**FNBP1 Formin binding protein 1, Chlorocebus sabaeus**

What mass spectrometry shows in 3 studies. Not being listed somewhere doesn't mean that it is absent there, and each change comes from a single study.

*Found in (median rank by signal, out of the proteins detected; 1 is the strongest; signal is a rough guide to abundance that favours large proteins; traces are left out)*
- Vero E6 cells (Chlorocebus sabaeus with Severe acute respiratory syndrome coronavirus 2) [rank 2200 of 6100 (1 study)]
- Vero E6 cells [rank 2600 of 5100 (2 studies, 2500 to 2700)]
- COS-7 cells [rank 4200 of 7900 (1 study)]